HEAT repeat-containing protein 5B (Heatr5b), Mus musculus [Q8C547]

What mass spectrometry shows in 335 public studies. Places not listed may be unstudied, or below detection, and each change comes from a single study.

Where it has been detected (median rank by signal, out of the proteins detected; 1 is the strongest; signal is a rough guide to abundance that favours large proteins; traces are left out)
* γδT17 cells	rank 530 of 6100 (1 study)
* MH22a cells	rank 710 of 6300 (1 study)
* MIN6 cells	rank 1100 of 8300 (1 study)
* RAW264.7 cells (Mus musculus with Streptococcus suis)	rank 670 of 2800 (1 study)
* blood myeloid cells	rank 1100 of 6000 (1 study)
* NSC-34 cells	rank 1300 of 6300 (1 study)
* cortical neurons (Mus musculus with West Nile virus)	rank 1100 of 4800 (1 study)
* ML-1 cells	rank 1500 of 7000 (1 study)
* embryo head	rank 1600 of 7400 (1 study)
* B cells	rank 1500 of 6800 (2 studies, 730 to 2300)
* cortical astrocytes	rank 1600 of 6500 (1 study)
* peritoneal mast cells	rank 1300 of 4700 (1 study)
* N9 microglia	rank 1600 of 6300 (1 study)
* thalamus	rank 1900 of 8800 (1 study)
* activated B cells	rank 1800 of 7800 (2 studies, 1500 to 2200)
* spermatocytes	rank 1800 of 7000 (1 study)
* naive CD4+ T cells	rank 1400 of 4200 (2 studies, 1300 to 1500)
* cortical neurons	rank 1700 of 6000 (5 studies, 920 to 3500)
* Th17 cells	rank 1700 of 6000 (1 study)
* podocytes	rank 1900 of 7400 (1 study)
* testis	rank 1800 of 6600 (6 studies, 220 to 7300)
* cortex	rank 1800 of 6700 (1 study)
* alveolar macrophages	rank 1500 of 4000 (1 study)
* glomeruli	rank 2300 of 9700 (1 study)
* Th2 cells	rank 2000 of 7200 (2 studies, 1600 to 2400)
* iKras PDAC cells	rank 1800 of 5100 (1 study)
* reticulocytes	rank 1300 of 2700 (1 study)
* spleen B cells	rank 1900 of 5900 (2 studies, 1700 to 2100)
* lymph node T cells	rank 2100 of 7000 (1 study)
* MutuDC cells	rank 2000 of 6400 (1 study)
* E0771 cells	rank 2000 of 6000 (1 study)
* spermatogonia	rank 2200 of 7300 (1 study)
* embryonic cerebral cortex	rank 2100 of 6200 (2 studies, 980 to 3100)
* B16-F10 cells	rank 2300 of 7400 (1 study)
* cerebral cortex	rank 2300 of 6800 (6 studies, 1500 to 3500)
* preosteoclasts	rank 2100 of 5600 (1 study)
* liver endothelial cells	rank 1900 of 4100 (1 study)
* colon epithelial cells	rank 2200 of 5800 (4 studies, 1400 to 2900)
* lung fibroblasts	rank 2500 of 7100 (1 study)
* Ba/F3 cells	rank 2200 of 5300 (2 studies, 2000 to 2300)
* distal colon	rank 2300 of 6000 (1 study)
* proximal colon	rank 2300 of 5900 (1 study)
* blood progenitor cells	rank 2700 of 8300 (1 study)
* pericytes	rank 2100 of 5000 (1 study)
* gastric epithelial cells	rank 2000 of 4400 (1 study)
* cortical GFP-negative cells	rank 2100 of 4700 (1 study)
* macrophages	rank 2300 of 5500 (2 studies, 1500 to 3100)
* AML cells	rank 2300 of 5600 (1 study)
* bEnd.3 cells	rank 2400 of 5600 (1 study)
* round spermatids	rank 2500 of 6100 (2 studies, 1700 to 3300)
* lung neutrophils	rank 2100 of 4200 (1 study)
* LM3 cells	rank 2500 of 5800 (1 study)
* CD4+ T cells	rank 2800 of 7100 (6 studies, 2300 to 4600)
* bone marrow pro/pre-B cells	rank 2200 of 4200 (1 study)
* cytotoxic T cells	rank 2700 of 6600 (5 studies, 1900 to 3300)
* brain	rank 2600 of 6000 (26 studies, middle half 1800 to 3700)
* kidney	rank 2600 of 5800 (17 studies, middle half 2000 to 3100)
* activated splenocytes	rank 2400 of 5000 (1 study)
* Pfa1 cells	rank 2200 of 4100 (1 study)
* neocortex	rank 2500 of 5100 (1 study)
* T cells	rank 2700 of 6100 (3 studies, 2200 to 3200)
* bone marrow-derived macrophages	rank 2800 of 6300 (6 studies, 2000 to 3900)
* cortico-hippocampal neurons	rank 2200 of 4000 (1 study)
* ileum	rank 2700 of 6100 (1 study)
* primary neurons	rank 3400 of 9200 (1 study)
* midbrain	rank 2500 of 5100 (1 study)
* hypothalamus	rank 2800 of 6300 (5 studies, 2600 to 4300)
* RAW264.7 cells	rank 2500 of 4900 (1 study)
* bone marrow monocytes	rank 2300 of 4100 (1 study)
* embryo	rank 2700 of 5700 (1 study)
* retina	rank 2600 of 5300 (4 studies, 1200 to 3700)
* embryonic fibroblasts	rank 2900 of 6500 (18 studies, middle half 2000 to 4000)
* prefrontal cortex	rank 2900 of 6200 (3 studies, 2000 to 2900)
* pancreatic islets	rank 3100 of 7200 (4 studies, 2600 to 4500)
* bone marrow neutrophils	rank 2400 of 4200 (1 study)
* hippocampal neurons	rank 3200 of 7300 (2 studies, 3000 to 3400)
* small intestine epithelium	rank 2400 of 4200 (2 studies, 1600 to 3300)
* microglia	rank 3100 of 7000 (5 studies, 380 to 4800)
* glomerulus	rank 2700 of 5100 (2 studies, 1400 to 4000)
* activated CD4+ T cells	rank 2600 of 4600 (2 studies, 2500 to 2600)
* colon	rank 3600 of 8800 (3 studies, 1700 to 4400)
* bone marrow	rank 3300 of 7600 (2 studies, 2500 to 4200)
* striatum	rank 2900 of 5700 (7 studies, 1300 to 4000)
* B16 cells	rank 2900 of 5600 (1 study)
* CD8+ T cells	rank 3200 of 6800 (10 studies, middle half 2400 to 4000)
* aorta	rank 2700 of 4800 (1 study)
* liver	rank 3000 of 5800 (31 studies, middle half 1900 to 3500)
* bone marrow inflammatory monocytes	rank 3200 of 6700 (1 study)
* dentate gyrus	rank 2700 of 4700 (1 study)
* kidney medullary cells	rank 2600 of 4200 (1 study)
* hippocampus	rank 3000 of 5500 (20 studies, middle half 2000 to 3400)
* gastruloids	rank 2800 of 5000 (1 study)
* jejunum	rank 3300 of 6700 (2 studies, 2200 to 4500)
* sublingual gland	rank 2500 of 3900 (1 study)
* forebrain	rank 3600 of 7600 (1 study)
* submandibular gland	rank 2500 of 3900 (1 study)
* spinal cord macrophages	rank 3800 of 8400 (1 study)
* spleen	rank 3700 of 8100 (7 studies, 800 to 4500)
* Hepa 1-6 cells	rank 3600 of 7800 (1 study)
* head	rank 3100 of 5800 (1 study)
* mIMCD-3 cells	rank 3000 of 5100 (2 studies, 2400 to 3500)
* gonadal white adipocytes	rank 3600 of 7600 (1 study)
* glomerular endothelial cells	rank 2600 of 4000 (1 study)
* stomach	rank 3700 of 7700 (3 studies, 3600 to 5200)
* olfactory bulb	rank 3000 of 5200 (2 studies, 2500 to 3600)
* full-grown oocytes	rank 2700 of 4200 (1 study)
* lung tumor	rank 3200 of 5500 (1 study)
* natural killer cells	rank 2900 of 4600 (1 study)
* dorsal root ganglion	rank 4000 of 8800 (2 studies, 3300 to 4700)
* embryonic stem cells	rank 3400 of 6400 (9 studies, middle half 3000 to 4100)
* CGR8 cells	rank 3400 of 6000 (1 study)
* LLC cells	rank 3200 of 5500 (1 study)
* kidney tubules	rank 3400 of 6100 (2 studies, 3300 to 3500)
* AML12 cells	rank 2800 of 4100 (3 studies, 980 to 3500)
* neural retina	rank 3500 of 6200 (2 studies, 3200 to 3700)
* lung	rank 3500 of 6300 (13 studies, middle half 2900 to 3900)
* IMG microglial cells	rank 3900 of 7700 (2 studies, 3400 to 4300)
* liver sinusoidal endothelial cells	rank 3600 of 6500 (1 study)
* cerebellum	rank 3600 of 6600 (5 studies, 880 to 4200)
* brain endothelial cells	rank 3200 of 5200 (2 studies, 1800 to 4500)
* mast cells	rank 3600 of 6600 (1 study)
* NIH-3T3 cells	rank 3300 of 5700 (5 studies, 2700 to 3500)
* pancreas	rank 3700 of 7000 (3 studies, 630 to 4600)
* small intestine	rank 3700 of 6900 (1 study)
* forebrain excitatory neurons	rank 3000 of 4700 (1 study)
* thymus	rank 4000 of 7900 (2 studies, 3800 to 4100)
* lung adenocarcinoma cells	rank 3300 of 5500 (1 study)
* epididymal white adipose tissue	rank 3100 of 4800 (3 studies, 2400 to 4900)
* brown adipose tissue	rank 3600 of 6300 (2 studies, 2000 to 5200)
* kidney glomerulus	rank 4200 of 8800 (1 study)
* fibroblasts	rank 3600 of 6400 (2 studies, 3100 to 4200)
* immortalized bone marrow-derived macrophages	rank 3200 of 4800 (2 studies, 3000 to 3300)
* spinal cord neural stem cells	rank 3400 of 5400 (1 study)
* heart	rank 3200 of 4800 (5 studies, 2000 to 4300)
* posterior presomitic mesoderm	rank 4000 of 7400 (1 study)
* anterior presomitic mesoderm	rank 4100 of 7500 (1 study)
* colon epithelium (Mus musculus with Citrobacter rodentium)	rank 3800 of 6300 (1 study)
* nucleus accumbens	rank 3500 of 5400 (1 study)
* somites	rank 4100 of 7500 (1 study)
* ovary	rank 4000 of 6900 (2 studies, 4000 to 4100)
* intestinal epithelial cells	rank 4200 of 7300 (1 study)
* cultured microglia	rank 4200 of 7000 (1 study)
* mini-oocytes	rank 3900 of 6000 (1 study)
* BV-2 cells	rank 3900 of 6200 (3 studies, 3500 to 4900)
* cardiomyocytes	rank 3700 of 5500 (1 study)
* tenocytes	rank 4000 of 6200 (1 study)
* C2C12 cells	rank 4400 of 7200 (1 study)
* peritoneal macrophages	rank 4300 of 6800 (1 study)
* large intestine	rank 4500 of 7300 (1 study)
* intestine	rank 4800 of 7800 (2 studies, 4400 to 5100)
* muscle stem cells	rank 4500 of 6900 (1 study)
* hepatoma cells	rank 5100 of 8600 (1 study)
* pluripotent stem cells	rank 4800 of 7000 (1 study)
* thoracic aorta	rank 5200 of 7900 (1 study)
* subcutaneous adipose tissue	rank 5500 of 8700 (1 study)
* spinal cord stem cell cultures	rank 5200 of 7700 (1 study)
* visceral adipose tissue	rank 5600 of 8700 (1 study)

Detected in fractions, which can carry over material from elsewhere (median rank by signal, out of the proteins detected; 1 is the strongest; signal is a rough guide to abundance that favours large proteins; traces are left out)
* dermal microvascular endothelial cells, extracellular vesicles	rank 820 of 3300 (1 study)
* cerebral cortex, synaptoneurosomes	rank 1600 of 8600 (1 study)
* cerebral cortex, cytosol	rank 2000 of 8200 (1 study)
* hippocampus, cytosol	rank 1900 of 7800 (1 study)
* cerebral cortex, synaptosomes	rank 2400 of 8100 (1 study)

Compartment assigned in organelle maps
* cytoplasm	liver

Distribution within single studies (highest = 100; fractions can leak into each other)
* brain 100, kidney 88, liver 56
* dorsal root ganglion 100, dorsal spinal cord 65, paw skin 52, sciatic nerve 20
* fractions of neural stem cells: cytosol 100, whole 95, nucleus 29

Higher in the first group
* Beng50 vs untreated, wild-type cells, in cultured mouse cells with wild-type ZNG1: 1.5-fold (n=4)
* Ube2h conditional knockout (Vav1-Cre) vs wild type, in sorted blood reticulocytes of mice: 1.4-fold (n=3)
* Maea conditional knockout (Vav1-Cre) vs wild type, in sorted blood reticulocytes of mice: 1.4-fold (n=2)
* zygotene vs leptotene spermatocytes, in sorted male germ cells from mouse testis: 1.7-fold (n=3)

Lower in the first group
* CRM12 C. rodentium-attached cells (6 dpi) vs uninfected, in EpCAM+ colonic epithelial cells sorted from distal colon of C57BL/6 mice: 1.3-fold (n=3)
* heterozygous Chchd10 mutant knock-in vs wild type, in heart tissue of mice: 1.7-fold (n=4)
* 6-AN/Cys@ZIF-8 (24 h) vs untreated, in mouse Hepa1-6 hepatoma cells: 1.8-fold (n=4)
* IL-4 vs untreated, in cultured primary mouse mast cells: 1.7-fold (n=4)
* IgE and IL-4 vs untreated, in cultured primary mouse mast cells: 2-fold (n=4)
* 4F mini-oocytes (day 21) vs in vivo fully grown oocytes, in oocyte-like cells (mini-oocytes) induced in culture from mouse embryonic stem cells vs fully grown oocytes collected from ovaries of mice: 1.8-fold (n=3)
* 8F mini-oocytes (day 21) vs in vivo fully grown oocytes, in oocyte-like cells (mini-oocytes) induced in culture from mouse embryonic stem cells vs fully grown oocytes collected from ovaries of mice: 1.6-fold (n=3)
* IFN-γ activation vs resting, in phagosomes isolated from RAW264.7 mouse macrophages: 2-fold (n=3)

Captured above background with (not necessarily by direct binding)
* R3 peptide pull-down vs A3 control peptide pull-down, in pull-downs with biotinylated peptides from sciatic nerve axoplasm of mice: quantified only in R3 peptide (n=3)
* Anxa1-Cre APEX2 pull-down vs Cre-negative control, Lrrk2 G2019S vehicle, in streptavidin pull-downs of APEX2-biotinylated proteins from the substantia nigra pars compacta of adult mice with Anxa1-Cre-targeted dopamine neurons: 6.9-fold (n=3)

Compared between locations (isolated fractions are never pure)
* GFP-positive interneurons vs GFP-negative cells, both sham, in Mus musculus: 1.6-fold higher (n=6)
* kidney vs liver, ZT4, in Mus musculus nuclear extract: 1.6-fold higher (n=3)
* kidney vs liver, ZT10, in Mus musculus nuclear extract: 2.3-fold higher (n=3)
* liver vs brain, in Mus musculus: 1.8-fold lower (n=2)
* nucleus vs whole cell input, in mouse neural stem cells: 3.3-fold lower (n=4)
* nucleus vs cytosol, in mouse neural stem cells: 3.5-fold lower (n=4)

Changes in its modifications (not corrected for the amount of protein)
* S653 phosphorylation (Q8C547): long-acting glucagon analogue vs vehicle, chow diet, in liver of mice: 2-fold lower (n=4)